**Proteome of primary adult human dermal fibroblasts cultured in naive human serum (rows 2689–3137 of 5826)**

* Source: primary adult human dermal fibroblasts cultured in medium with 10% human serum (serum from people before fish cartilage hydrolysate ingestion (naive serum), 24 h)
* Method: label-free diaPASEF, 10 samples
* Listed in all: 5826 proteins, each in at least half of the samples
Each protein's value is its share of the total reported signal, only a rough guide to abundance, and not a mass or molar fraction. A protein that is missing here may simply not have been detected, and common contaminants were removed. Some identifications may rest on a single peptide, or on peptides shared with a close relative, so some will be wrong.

PPP4R2 (Serine/threonine-protein phosphatase 4 regulatory subunit 2): 40 ppm; NUDT1 (Oxidized purine nucleoside triphosphate hydrolase): 40 ppm; PRRC2A (Protein PRRC2A): 40 ppm; TMOD2 (Tropomodulin-2): 40 ppm; PRKCA (Protein kinase C alpha type): 40 ppm; MRPS31 (Small ribosomal subunit protein mS31): 40 ppm; BMP2K (BMP-2-inducible protein kinase): 40 ppm; TOR4A (Torsin-4A): 40 ppm; TRIM32 (E3 ubiquitin-protein ligase TRIM32): 40 ppm; SMURF2 (E3 ubiquitin-protein ligase SMURF2): 40 ppm; STOM (Stomatin): 40 ppm; DRAP1 (Dr1-associated corepressor): 40 ppm; NT5C3A (Cytosolic 5'-nucleotidase 3A): 39 ppm; EXOSC5 (Exosome complex component RRP46): 39 ppm.
MRPL37 (Large ribosomal subunit protein mL37): 39 ppm; CC2D1A (Coiled-coil and C2 domain-containing protein 1A): 39 ppm; CBFB (Core-binding factor subunit beta): 39 ppm; SCRN2 (Secernin-2): 39 ppm; RTF2 (Replication termination factor 2): 39 ppm; RFT1 (Man(5)GlcNAc(2)-PP-dolichol translocation protein RFT1): 39 ppm; RNF213 (E3 ubiquitin-protein ligase RNF213): 39 ppm; PLEKHO2 (Pleckstrin homology domain-containing family O member 2): 39 ppm; CHMP6 (Charged multivesicular body protein 6): 39 ppm; RPS6KA4 (Ribosomal protein S6 kinase alpha-4): 39 ppm; TRIO (Triple functional domain protein): 39 ppm; ACTR10 (Actin-related protein 10): 39 ppm; COMMD10 (COMM domain-containing protein 10): 39 ppm; CIP2A (Protein CIP2A): 39 ppm.
DPF2 (Zinc finger protein ubi-d4): 39 ppm; FAM98B (Protein FAM98B): 39 ppm; ELN (Elastin): 39 ppm; QNG1 (Queuosine 5'-phosphate N-glycosylase/hydrolase): 39 ppm; GEMIN4 (Gem-associated protein 4): 39 ppm; WDR82 (WD repeat-containing protein 82): 39 ppm; VPS37B (Vacuolar protein sorting-associated protein 37B): 39 ppm; NOLC1 (Nucleolar and coiled-body phosphoprotein 1): 39 ppm; ARHGEF28 (Rho guanine nucleotide exchange factor 28): 39 ppm; SLC25A1 (Tricarboxylate transport protein, mitochondrial): 39 ppm; PLTP (Phospholipid transfer protein): 39 ppm; UFM1 (Ubiquitin-fold modifier 1): 39 ppm; CANT1 (Soluble calcium-activated nucleotidase 1): 39 ppm; NAGS (N-acetylglutamate synthase, mitochondrial): 39 ppm.
ACAA1 (3-ketoacyl-CoA thiolase, peroxisomal): 39 ppm; FAM120B (Constitutive coactivator of peroxisome proliferator-activated receptor gamma): 39 ppm; HS1BP3 (HCLS1-binding protein 3): 39 ppm; TMED1 (Transmembrane emp24 domain-containing protein 1): 39 ppm; CCZ1B/CCZ1 (Vacuolar fusion protein CCZ1 homolog B): 39 ppm; EVA1B (Protein eva-1 homolog B): 39 ppm; KIF1B (Kinesin-like protein KIF1B): 39 ppm; MRPL9 (Large ribosomal subunit protein bL9m): 39 ppm; CDC42EP4 (Cdc42 effector protein 4): 39 ppm; MRPL13 (Large ribosomal subunit protein uL13m): 39 ppm; TNS3 (Tensin-3): 39 ppm; P3H4 (Endoplasmic reticulum protein SC65): 39 ppm; TMX2 (Thioredoxin-related transmembrane protein 2): 38 ppm; RBM7 (RNA-binding protein 7): 38 ppm.
GAR1 (H/ACA ribonucleoprotein complex subunit 1): 38 ppm; ABCB8 (Mitochondrial potassium channel ATP-binding subunit): 38 ppm; PRKACB (cAMP-dependent protein kinase catalytic subunit beta): 38 ppm; AP1G1 (AP-1 complex subunit gamma-1): 38 ppm; ZDHHC5 (Palmitoyltransferase ZDHHC5): 38 ppm; SNF8 (Vacuolar-sorting protein SNF8): 38 ppm; AP3M1 (AP-3 complex subunit mu-1): 38 ppm; MRPL47 (Large ribosomal subunit protein uL29m): 38 ppm; CRAT (Carnitine O-acetyltransferase): 38 ppm; PDGFRB (Platelet-derived growth factor receptor beta): 38 ppm; DDX27 (Probable ATP-dependent RNA helicase DDX27): 38 ppm; SMAP (Small acidic protein): 38 ppm; IWS1 (Protein IWS1 homolog): 38 ppm; ARPIN (Arpin): 38 ppm.
SNAPIN (SNARE-associated protein Snapin): 38 ppm; CSNK2A2 (Casein kinase II subunit alpha'): 38 ppm; SRSF4 (Serine/arginine-rich splicing factor 4): 38 ppm; PURB (Transcriptional regulator protein Pur-beta): 38 ppm; TSC22D1 (TSC22 domain family protein 1): 38 ppm; CTNNBL1 (Beta-catenin-like protein 1): 38 ppm; EXOSC4 (Exosome complex component RRP41): 38 ppm; MAN2B2 (Epididymis-specific alpha-mannosidase): 38 ppm; NUP62 (Nuclear pore glycoprotein p62): 38 ppm; LMOD1 (Leiomodin-1): 38 ppm; ARMT1 (Damage-control phosphatase ARMT1): 38 ppm; NOL9 (Polynucleotide 5'-hydroxyl-kinase NOL9): 38 ppm; TTC38 (Tetratricopeptide repeat protein 38): 38 ppm; MAP1S (Microtubule-associated protein 1S): 38 ppm.
COA3 (Cytochrome c oxidase assembly factor 3 homolog, mitochondrial): 38 ppm; XRCC1 (DNA repair protein XRCC1): 38 ppm; SURF1 (Surfeit locus protein 1): 38 ppm; ARGLU1 (Arginine and glutamate-rich protein 1): 38 ppm; EXOSC10 (Exosome complex component 10): 38 ppm; NBN (Nibrin): 38 ppm; EPDR1 (Mammalian ependymin-related protein 1): 38 ppm; FNDC3A (Fibronectin type-III domain-containing protein 3A): 38 ppm; WASHC3 (WASH complex subunit 3): 38 ppm; YIF1A (Protein YIF1A): 38 ppm; MRPL15 (Large ribosomal subunit protein uL15m): 38 ppm; ANTXR2 (Anthrax toxin receptor 2): 38 ppm; ATG4B (Cysteine protease ATG4B): 38 ppm; DPY30 (Protein dpy-30 homolog): 38 ppm.
VPS13C (Intermembrane lipid transfer protein VPS13C): 37 ppm; EXOC8 (Exocyst complex component 8): 37 ppm; COMMD7 (COMM domain-containing protein 7): 37 ppm; MT-ND4 (NADH-ubiquinone oxidoreductase chain 4): 37 ppm; HSD17B12 (Very-long-chain 3-oxoacyl-CoA reductase): 37 ppm; PDCD11 (Protein RRP5 homolog): 37 ppm; METTL3 (N(6)-adenosine-methyltransferase catalytic subunit METTL3): 37 ppm; GOLGA7 (Golgin subfamily A member 7): 37 ppm; CTBP2 (C-terminal-binding protein 2): 37 ppm; PRC1 (Protein regulator of cytokinesis 1): 37 ppm; RRP12 (RRP12-like protein): 37 ppm; ANXA3 (Annexin A3): 37 ppm; TSSC4 (U5 small nuclear ribonucleoprotein TSSC4): 37 ppm; CBS (Cystathionine beta-synthase): 37 ppm.
RIPOR1 (Rho family-interacting cell polarization regulator 1): 37 ppm; NHP2 (H/ACA ribonucleoprotein complex subunit 2): 37 ppm; MRPL38 (Large ribosomal subunit protein mL38): 37 ppm; PPP2CB (Serine/threonine-protein phosphatase 2A catalytic subunit beta isoform): 37 ppm; ITGA8 (Integrin alpha-8): 37 ppm; ANKRD17 (Ankyrin repeat domain-containing protein 17): 37 ppm; PARN (Poly(A)-specific ribonuclease PARN): 37 ppm; CEP170B (Centrosomal protein of 170 kDa protein B): 37 ppm; PTGES (Prostaglandin E synthase): 37 ppm; DOCK5 (Dedicator of cytokinesis protein 5): 37 ppm; PALS1 (Protein PALS1): 37 ppm; GET4 (Golgi to ER traffic protein 4 homolog): 37 ppm; NOL11 (Nucleolar protein 11): 37 ppm; CAPN5 (Calpain-5): 37 ppm.
UBE2J1 (Ubiquitin-conjugating enzyme E2 J1): 37 ppm; PUM1 (Pumilio homolog 1): 37 ppm; APP (Amyloid-beta precursor protein): 37 ppm; HINT3 (Adenosine 5'-monophosphoramidase HINT3): 37 ppm; ARID1A (AT-rich interactive domain-containing protein 1A): 37 ppm; CASP6 (Caspase-6): 37 ppm; SMG9 (Nonsense-mediated mRNA decay factor SMG9): 37 ppm; HYI (Putative hydroxypyruvate isomerase): 37 ppm; VPS4B (Vacuolar protein sorting-associated protein 4B): 37 ppm; BCCIP (BRCA2 and CDKN1A-interacting protein): 37 ppm; TBC1D5 (TBC1 domain family member 5): 37 ppm; RETSAT (All-trans-retinol 13,14-reductase): 37 ppm; SLC35A2 (UDP-galactose translocator): 37 ppm; NDUFA8 (NADH dehydrogenase [ubiquinone] 1 alpha subcomplex subunit 8): 37 ppm.
MAPK14 (Mitogen-activated protein kinase 14): 37 ppm; NOC3L (Nucleolar complex protein 3 homolog): 37 ppm; MYO9B (Unconventional myosin-IXb): 37 ppm; DIMT1 (Dimethyladenosine transferase): 37 ppm; WDR3 (WD repeat-containing protein 3): 37 ppm; NOL10 (Nucleolar protein 10): 37 ppm; ALDH6A1 (Methylmalonate-semialdehyde/malonate-semialdehyde dehydrogenase [acylating], mitochondrial): 36 ppm; MON2 (Protein MON2 homolog): 36 ppm; MRPL21 (Large ribosomal subunit protein bL21m): 36 ppm; WASHC4 (WASH complex subunit 4): 36 ppm; UNC119B (Protein unc-119 homolog B): 36 ppm; NFASC (Neurofascin): 36 ppm; LRSAM1 (E3 ubiquitin-protein ligase LRSAM1): 36 ppm; UBL3 (Ubiquitin-like protein 3): 36 ppm.
COG7 (Conserved oligomeric Golgi complex subunit 7): 36 ppm; HCCS (Holocytochrome c-type synthase): 36 ppm; SKIC3 (Superkiller complex protein 3): 36 ppm; CNPY3 (Protein canopy homolog 3): 36 ppm; POLR2E (DNA-directed RNA polymerases I, II, and III subunit RPABC1): 36 ppm; RIPK2 (Receptor-interacting serine/threonine-protein kinase 2): 36 ppm; MTCL1 (Microtubule cross-linking factor 1): 36 ppm; TOR3A (Torsin-3A): 36 ppm; SEC63 (Translocation protein SEC63 homolog): 36 ppm; SRGAP1 (SLIT-ROBO Rho GTPase-activating protein 1): 36 ppm; USP11 (Ubiquitin carboxyl-terminal hydrolase 11): 36 ppm; CDC16 (Cell division cycle protein 16 homolog): 36 ppm; ACSS2 (Acetyl-coenzyme A synthetase, cytoplasmic): 36 ppm; KLHL22 (Kelch-like protein 22): 36 ppm.
ERGIC3 (Endoplasmic reticulum-Golgi intermediate compartment protein 3): 36 ppm; GOLM1 (Golgi membrane protein 1): 36 ppm; POLR2G (DNA-directed RNA polymerase II subunit RPB7): 36 ppm; SART3 (Spliceosome associated factor 3, U4/U6 recycling protein): 36 ppm; CCAR1 (Cell division cycle and apoptosis regulator protein 1): 36 ppm; CTSK (Cathepsin K): 36 ppm; MMS19 (MMS19 nucleotide excision repair protein homolog): 36 ppm; STARD3NL (STARD3 N-terminal-like protein): 36 ppm; CRLF3 (Cytokine receptor-like factor 3): 36 ppm; ZFP36L2 (mRNA decay activator protein ZFP36L2): 36 ppm; DCPS (m7GpppX diphosphatase): 36 ppm; DYM (Dymeclin): 36 ppm; RBM5 (RNA-binding protein 5): 36 ppm; RRAGC (Ras-related GTP-binding protein C): 36 ppm.
POLR3F (DNA-directed RNA polymerase III subunit RPC6): 36 ppm; RABGGTA (Geranylgeranyl transferase type-2 subunit alpha): 36 ppm; TSR1 (Pre-rRNA-processing protein TSR1 homolog): 36 ppm; TPBG (Trophoblast glycoprotein): 36 ppm; ACSL1 (Long-chain-fatty-acid--CoA ligase 1): 36 ppm; RRAGA (Ras-related GTP-binding protein A): 36 ppm; NELFB (Negative elongation factor B): 36 ppm; ENDOD1 (Endonuclease domain-containing 1 protein): 36 ppm; ARHGAP29 (Rho GTPase-activating protein 29): 36 ppm; ANKFY1 (Rabankyrin-5): 36 ppm; STK25 (Serine/threonine-protein kinase 25): 36 ppm; JUP (Junction plakoglobin): 36 ppm; CNOT7 (CCR4-NOT transcription complex subunit 7): 36 ppm; NOA1 (Nitric oxide-associated protein 1): 36 ppm.
GGCX (Vitamin K-dependent gamma-carboxylase): 36 ppm; VPS45 (Vacuolar protein sorting-associated protein 45): 35 ppm; ENPP1 (Ectonucleotide pyrophosphatase/phosphodiesterase family member 1): 35 ppm; MOSPD2 (Motile sperm domain-containing protein 2): 35 ppm; ADPGK (ADP-dependent glucokinase): 35 ppm; KLC4 (Kinesin light chain 4): 35 ppm; SPAG5 (Sperm-associated antigen 5): 35 ppm; PSMG4 (Proteasome assembly chaperone 4): 35 ppm; MMUT (Methylmalonyl-CoA mutase, mitochondrial): 35 ppm; ANTXR1 (Anthrax toxin receptor 1): 35 ppm; TELO2 (Telomere length regulation protein TEL2 homolog): 35 ppm; MRPS28 (Small ribosomal subunit protein bS1m): 35 ppm; FNTA (Protein farnesyltransferase/geranylgeranyltransferase type-1 subunit alpha): 35 ppm; DHX36 (ATP-dependent DNA/RNA helicase DHX36): 35 ppm.
TRIM56 (E3 ubiquitin-protein ligase TRIM56): 35 ppm; ACADSB (Short/branched chain specific acyl-CoA dehydrogenase, mitochondrial): 35 ppm; GOLGA5 (Golgin subfamily A member 5): 35 ppm; FLOT2 (Flotillin-2): 35 ppm; RAB4A (Ras-related protein Rab-4A): 35 ppm; DCAF5 (DDB1- and CUL4-associated factor 5): 35 ppm; POLD1 (DNA polymerase delta catalytic subunit): 35 ppm; MRPL14 (Large ribosomal subunit protein uL14m): 35 ppm; RBBP9 (Serine hydrolase RBBP9): 35 ppm; SLC25A4 (ADP/ATP translocase 1): 35 ppm; PCM1 (Pericentriolar material 1 protein): 35 ppm; CPD (Carboxypeptidase D): 35 ppm; PHF14 (PHD finger protein 14): 35 ppm; KIF23 (Kinesin-like protein KIF23): 35 ppm.
MBD3 (Methyl-CpG-binding domain protein 3): 35 ppm; CLEC11A (C-type lectin domain family 11 member A): 35 ppm; CCND1 (G1/S-specific cyclin-D1): 35 ppm; CSNK1A1 (Casein kinase I isoform alpha): 35 ppm; RABL6 (Rab-like protein 6): 35 ppm; DCK (Deoxycytidine kinase): 35 ppm; CCBE1 (Collagen and calcium-binding EGF domain-containing protein 1): 35 ppm; LLGL1 (Lethal(2) giant larvae protein homolog 1): 35 ppm; EIF2B2 (Translation initiation factor eIF2B subunit beta): 35 ppm; POLE3 (DNA polymerase epsilon subunit 3): 35 ppm; RB1 (Retinoblastoma-associated protein): 35 ppm; MSTO1 (Protein misato homolog 1): 35 ppm; KCTD5 (BTB/POZ domain-containing protein KCTD5): 35 ppm; DDR2 (Discoidin domain-containing receptor 2): 35 ppm.
UBE2O ((E3-independent) E2 ubiquitin-conjugating enzyme): 35 ppm; METTL13 (eEF1A lysine and N-terminal methyltransferase): 35 ppm; ITSN1 (Intersectin-1): 35 ppm; MTRES1 (Mitochondrial transcription rescue factor 1): 35 ppm; ROBO1 (Roundabout homolog 1): 35 ppm; OTUD6B (Deubiquitinase OTUD6B): 35 ppm; COX20 (Cytochrome c oxidase assembly protein COX20, mitochondrial): 35 ppm; DNLZ (DNL-type zinc finger protein): 35 ppm; LIG3 (DNA ligase 3): 35 ppm; TUBGCP2 (Gamma-tubulin complex component 2): 35 ppm; CCDC9B (Coiled-coil domain-containing protein 9B): 35 ppm; SLC35B2 (Adenosine 3'-phospho 5'-phosphosulfate transporter 1): 35 ppm; NAT10 (RNA cytidine acetyltransferase): 35 ppm; ARHGEF40 (Rho guanine nucleotide exchange factor 40): 35 ppm.
ALG5 (Dolichyl-phosphate beta-glucosyltransferase): 35 ppm; MMAB (Corrinoid adenosyltransferase MMAB): 34 ppm; HSPBP1 (Hsp70-binding protein 1): 34 ppm; ITGA6 (Integrin alpha-6): 34 ppm; PPIE (Peptidyl-prolyl cis-trans isomerase E): 34 ppm; TRIM27 (Zinc finger protein RFP): 34 ppm; BRAT1 (Integrator complex assembly factor BRAT1): 34 ppm; KRAS (GTPase KRas): 34 ppm; AQR (RNA helicase aquarius): 34 ppm; PAFAH1B2 (Platelet-activating factor acetylhydrolase IB subunit alpha2): 34 ppm; TMEM115 (Transmembrane protein 115): 34 ppm; LAMTOR3 (Ragulator complex protein LAMTOR3): 34 ppm; DRG2 (Developmentally-regulated GTP-binding protein 2): 34 ppm; RECK (Reversion-inducing cysteine-rich protein with Kazal motifs): 34 ppm.
IMPACT (Protein IMPACT): 34 ppm; PDXP (Chronophin): 34 ppm; USP39 (Ubiquitin carboxyl-terminal hydrolase 39): 34 ppm; EXOC1 (Exocyst complex component 1): 34 ppm; IVD (Isovaleryl-CoA dehydrogenase, mitochondrial): 34 ppm; LPIN1 (Phosphatidate phosphatase LPIN1): 34 ppm; NFU1 (NFU1 iron-sulfur cluster scaffold homolog, mitochondrial): 34 ppm; RCOR1 (REST corepressor 1): 34 ppm; PORCN (Protein-serine O-palmitoleoyltransferase porcupine): 34 ppm; SIN3A (Paired amphipathic helix protein Sin3a): 34 ppm; OCRL (Inositol polyphosphate 5-phosphatase OCRL): 34 ppm; CLPTM1L (Lipid scramblase CLPTM1L): 34 ppm; GCLC (Glutamate--cysteine ligase catalytic subunit): 34 ppm; SENP3 (Sentrin-specific protease 3): 34 ppm.
ERCC5 (DNA excision repair protein ERCC-5): 34 ppm; DHX38 (Pre-mRNA-splicing factor ATP-dependent RNA helicase PRP16): 34 ppm; TRMT10C (tRNA methyltransferase 10 homolog C): 34 ppm; RPL35 (Large ribosomal subunit protein uL29): 34 ppm; CLCC1 (Chloride channel CLIC-like protein 1): 34 ppm; RIPK1 (Receptor-interacting serine/threonine-protein kinase 1): 34 ppm; LMBRD2 (G-protein coupled receptor-associated protein LMBRD2): 34 ppm; TRIR (Telomerase RNA component interacting RNase): 34 ppm; PES1 (Pescadillo homolog): 34 ppm; SH3GLB2 (Endophilin-B2): 34 ppm; ISY1 (Pre-mRNA-splicing factor ISY1 homolog): 34 ppm; MAIP1 (m-AAA protease-interacting protein 1, mitochondrial): 34 ppm; PTRH2 (Peptidyl-tRNA hydrolase 2, mitochondrial): 34 ppm; SBDS (Ribosome maturation protein SBDS): 34 ppm.
MAP2K4 (Dual specificity mitogen-activated protein kinase kinase 4): 34 ppm; SYNGR1 (Synaptogyrin-1): 34 ppm; TRIM22 (E3 ubiquitin-protein ligase TRIM22): 34 ppm; HIKESHI (Protein Hikeshi): 34 ppm; PSMB7 (Proteasome subunit beta type-7): 34 ppm; DAP (Death-associated protein 1): 34 ppm; TMED5 (Transmembrane emp24 domain-containing protein 5): 34 ppm; PLPBP (Pyridoxal phosphate homeostasis protein): 34 ppm; FKBP7 (Peptidyl-prolyl cis-trans isomerase FKBP7): 34 ppm; CYSTM1 (Cysteine-rich and transmembrane domain-containing protein 1): 34 ppm; WDR5 (WD repeat-containing protein 5): 34 ppm; TRAPPC5 (Trafficking protein particle complex subunit 5): 34 ppm; GTF3C5 (General transcription factor 3C polypeptide 5): 34 ppm; XAB2 (Pre-mRNA-splicing factor SYF1): 34 ppm.
RBM26 (RNA-binding protein 26): 34 ppm; UHRF2 (E3 ubiquitin-protein ligase UHRF2): 33 ppm; RNASEH2A (Ribonuclease H2 subunit A): 33 ppm; TIMM29 (Mitochondrial import inner membrane translocase subunit Tim29): 33 ppm; MIPEP (Mitochondrial intermediate peptidase): 33 ppm; PDGFRA (Platelet-derived growth factor receptor alpha): 33 ppm; SLC29A1 (Equilibrative nucleoside transporter 1): 33 ppm; FDX1 (Adrenodoxin, mitochondrial): 33 ppm; LIG1 (DNA ligase 1): 33 ppm; SYMPK (Symplekin): 33 ppm; MAPK3 (Mitogen-activated protein kinase 3): 33 ppm; PEX14 (Peroxisomal membrane protein PEX14): 33 ppm; ZNF598 (E3 ubiquitin-protein ligase ZNF598): 33 ppm; CHCHD1 (Small ribosomal subunit protein mS37): 33 ppm.
CAB39 (Calcium-binding protein 39): 33 ppm; ARFGAP3 (ADP-ribosylation factor GTPase-activating protein 3): 33 ppm; YPEL5 (Protein yippee-like 5): 33 ppm; PWP1 (Periodic tryptophan protein 1 homolog): 33 ppm; VAMP7 (Vesicle-associated membrane protein 7): 33 ppm; C1GALT1 (Glycoprotein-N-acetylgalactosamine 3-beta-galactosyltransferase 1): 33 ppm; AFDN (Afadin): 33 ppm; MTA3 (Metastasis-associated protein MTA3): 33 ppm; SACS (Sacsin): 33 ppm; NTM (Neurotrimin): 33 ppm; UBLCP1 (Ubiquitin-like domain-containing CTD phosphatase 1): 33 ppm; UQCRQ (Cytochrome b-c1 complex subunit 8): 33 ppm; PDCD1LG2 (Programmed cell death 1 ligand 2): 33 ppm; AGA (N(4)-(beta-N-acetylglucosaminyl)-L-asparaginase): 33 ppm.
NDRG3 (Protein NDRG3): 33 ppm; TYW5 (tRNA wybutosine-synthesizing protein 5): 33 ppm; EFEMP2 (EGF-containing fibulin-like extracellular matrix protein 2): 33 ppm; MRPL55 (Large ribosomal subunit protein mL55): 33 ppm; SELENOO (Protein adenylyltransferase SelO, mitochondrial): 33 ppm; PC (Pyruvate carboxylase, mitochondrial): 33 ppm; STX6 (Syntaxin-6): 33 ppm; KDELR1/KDELR2 (ER lumen protein-retaining receptor 1): 33 ppm; NDUFAF2 (NADH dehydrogenase [ubiquinone] 1 alpha subcomplex assembly factor 2): 33 ppm; VAV2 (Guanine nucleotide exchange factor VAV2): 33 ppm; VAC14 (Protein VAC14 homolog): 33 ppm; SAFB2 (Scaffold attachment factor B2): 33 ppm; SLC4A2 (Anion exchange protein 2): 33 ppm; C11orf98 (Uncharacterized protein C11orf98): 33 ppm.
SNRPC (U1 small nuclear ribonucleoprotein C): 33 ppm; CASP4 (Caspase-4): 33 ppm; SMARCA2 (SWI/SNF-related matrix-associated actin-dependent regulator of chromatin subfamily A member 2): 33 ppm; HRAS (GTPase HRas): 33 ppm; LZTFL1 (Leucine zipper transcription factor-like protein 1): 33 ppm; GPAA1 (GPI-anchor transamidase component GPAA1): 33 ppm; UBASH3B (Ubiquitin-associated and SH3 domain-containing protein B): 33 ppm; TBCE (Tubulin-specific chaperone E): 33 ppm; MED15 (Mediator of RNA polymerase II transcription subunit 15): 33 ppm; BPNT1 (3'(2'),5'-bisphosphate nucleotidase 1): 33 ppm; POP1 (Ribonucleases P/MRP protein subunit POP1): 33 ppm; ARHGAP22 (Rho GTPase-activating protein 22): 33 ppm; CFAP20 (Cilia- and flagella-associated protein 20): 33 ppm; GFPT2 (Glutamine--fructose-6-phosphate aminotransferase [isomerizing] 2): 33 ppm.
PLIN2 (Perilipin-2): 32 ppm; TECPR2 (Tectonin beta-propeller repeat-containing protein 2): 32 ppm; LBR (Delta(14)-sterol reductase LBR): 32 ppm; SLC33A1 (Acetyl-coenzyme A transporter 1): 32 ppm; BCKDHA (2-oxoisovalerate dehydrogenase subunit alpha, mitochondrial): 32 ppm; LIN7C (Protein lin-7 homolog C): 32 ppm; RNF170 (E3 ubiquitin-protein ligase RNF170): 32 ppm; DAG1 (Dystroglycan 1): 32 ppm; TNPO2 (Transportin-2): 32 ppm; IDH3B (Isocitrate dehydrogenase [NAD] subunit beta, mitochondrial): 32 ppm; ARB2A (Cotranscriptional regulator ARB2A): 32 ppm; ILKAP (Integrin-linked kinase-associated serine/threonine phosphatase 2C): 32 ppm; SMU1 (WD40 repeat-containing protein SMU1): 32 ppm; BCAP29 (B-cell receptor-associated protein 29): 32 ppm.
VWA8 (von Willebrand factor A domain-containing protein 8): 32 ppm; EXT2 (Exostosin-2): 32 ppm; MAN1B1 (Endoplasmic reticulum mannosyl-oligosaccharide 1,2-alpha-mannosidase): 32 ppm; VPS33B (Vacuolar protein sorting-associated protein 33B): 32 ppm; ELP5 (Elongator complex protein 5): 32 ppm; UNC93B1 (Protein unc-93 homolog B1): 32 ppm; REPS1 (RalBP1-associated Eps domain-containing protein 1): 32 ppm; TRIQK (Triple QxxK/R motif-containing protein): 32 ppm; NPEPL1 (Probable aminopeptidase NPEPL1): 32 ppm; ATG5 (Autophagy protein 5): 32 ppm; NFATC4 (Nuclear factor of activated T-cells, cytoplasmic 4): 32 ppm; NXF1 (Nuclear RNA export factor 1): 32 ppm; PSEN1 (Presenilin-1): 32 ppm; POLA2 (DNA polymerase alpha subunit B): 32 ppm.
TTC1 (Tetratricopeptide repeat protein 1): 32 ppm; JUN (Transcription factor Jun): 32 ppm; SNX29 (Sorting nexin-29): 32 ppm; PTX3 (Pentraxin-related protein PTX3): 32 ppm; EXOC6B (Exocyst complex component 6B): 32 ppm; CSNK1E (Casein kinase I isoform epsilon): 32 ppm; RIPK3 (Receptor-interacting serine/threonine-protein kinase 3): 32 ppm; SARS2 (Serine--tRNA ligase, mitochondrial): 32 ppm; THOC1 (THO complex subunit 1): 32 ppm; SUGP2 (SURP and G-patch domain-containing protein 2): 32 ppm; HTRA2 (Serine protease HTRA2, mitochondrial): 32 ppm; DDI2 (Protein DDI1 homolog 2): 32 ppm; SOWAHC (Ankyrin repeat domain-containing protein SOWAHC): 32 ppm; APIP (Methylthioribulose-1-phosphate dehydratase): 32 ppm.
TSC22D4 (TSC22 domain family protein 4): 32 ppm; CKLF (Chemokine-like factor): 32 ppm; LCMT1 (Leucine carboxyl methyltransferase 1): 32 ppm; ELMOD2 (ELMO domain-containing protein 2): 32 ppm; NSUN5 (28S rRNA (cytosine-C(5))-methyltransferase): 32 ppm; VRK2 (Serine/threonine-protein kinase VRK2): 32 ppm; APBB1IP (Amyloid beta A4 precursor protein-binding family B member 1-interacting protein): 32 ppm; ATG16L1 (Autophagy-related protein 16-1): 32 ppm; RFLNB (Refilin-B): 32 ppm; RP2 (Protein XRP2): 32 ppm; VCPIP1 (Deubiquitinating protein VCPIP1): 32 ppm; CYP51A1 (Lanosterol 14-alpha demethylase): 32 ppm; PDE6D (Retinal rod rhodopsin-sensitive cGMP 3',5'-cyclic phosphodiesterase subunit delta): 32 ppm; PBXIP1 (Pre-B-cell leukemia transcription factor-interacting protein 1): 32 ppm.
LSM6 (U6 snRNA-associated Sm-like protein LSm6): 32 ppm; CCDC43 (Coiled-coil domain-containing protein 43): 32 ppm; DVL3 (Segment polarity protein dishevelled homolog DVL-3): 32 ppm; ADAMTSL1 (ADAMTS-like protein 1): 32 ppm; AUP1 (Lipid droplet-regulating VLDL assembly factor AUP1): 32 ppm; CLIP2 (CAP-Gly domain-containing linker protein 2): 32 ppm; POGLUT2 (Protein O-glucosyltransferase 2): 32 ppm; YRDC (Threonylcarbamoyl-AMP synthase): 32 ppm; IL17RA (Interleukin-17 receptor A): 31 ppm; BCS1L (Mitochondrial chaperone BCS1): 31 ppm; KIF7 (Kinesin-like protein KIF7): 31 ppm; CDS2 (Phosphatidate cytidylyltransferase 2): 31 ppm; VPS36 (Vacuolar protein-sorting-associated protein 36): 31 ppm; FAM50A (Protein FAM50A): 31 ppm.
KIRREL1 (Kin of IRRE-like protein 1): 31 ppm; ECD (Protein ecdysoneless homolog): 31 ppm; UTP15 (U3 small nucleolar RNA-associated protein 15 homolog): 31 ppm; CEMIP2 (Cell surface hyaluronidase CEMIP2): 31 ppm; PIGS (GPI-anchor transamidase component PIGS): 31 ppm; SURF2 (Surfeit locus protein 2): 31 ppm; DDA1 (DET1- and DDB1-associated protein 1): 31 ppm; PRPSAP1 (Phosphoribosyl pyrophosphate synthase-associated protein 1): 31 ppm; PRXL2B (Prostamide/prostaglandin F synthase): 31 ppm; HMGCL (Hydroxymethylglutaryl-CoA lyase, mitochondrial): 31 ppm; STAMBPL1 (AMSH-like protease): 31 ppm; CTU2 (Cytoplasmic tRNA 2-thiolation protein 2): 31 ppm; UBL7 (Ubiquitin-like protein 7): 31 ppm; EXOC5 (Exocyst complex component 5): 31 ppm.
DNAAF5 (Dynein axonemal assembly factor 5): 31 ppm.